**Leucyl-Valine**

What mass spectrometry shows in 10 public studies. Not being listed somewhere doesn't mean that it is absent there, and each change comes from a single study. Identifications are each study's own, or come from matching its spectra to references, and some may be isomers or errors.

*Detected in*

jejunum lumen (Homo sapiens)  1 study
HOG cells (Homo sapiens)  1 study
neutrophils (Homo sapiens)  1 study
feces (Homo sapiens)  1 study
esophagus (Homo sapiens)  1 study
Fh1fl/fl cells (Mus musculus)  1 study
Fh1-/- cells (Mus musculus)  1 study
feces (Mus musculus)  1 study
gonad (Palaemon serratus)  1 study
hepatopancreas (Palaemon serratus)  1 study
gill (Palaemon serratus)  1 study
urine (Rattus norvegicus)  1 study
adult female worms (Schistosoma mansoni)  1 study

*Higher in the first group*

early stage ESCC tumour vs normal tissue — esophageal mucosa tissue from people with or without esophageal squamous cell carcinoma — 2.8× (n=16)

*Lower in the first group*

grain-based chow vs low-fiber purified diet, both with anti-PD-1 — feces of female C57BL/6J mice bearing subcutaneous tumors — 19× (n=6)
high-cellulose purified diet vs low-fiber purified diet, both with anti-PD-1 — feces of female C57BL/6J mice bearing subcutaneous tumors — 2.8× (n=6)
high-cellulose purified diet with 1.9% inulin vs low-fiber purified diet, both with anti-PD-1 — feces of female C57BL/6J mice bearing subcutaneous tumors — 3.1× (n=6)
male vs female gonads — gonads of adult male Palaemon serratus prawns vs gonads of adult female Palaemon serratus prawns — 12× (n=10)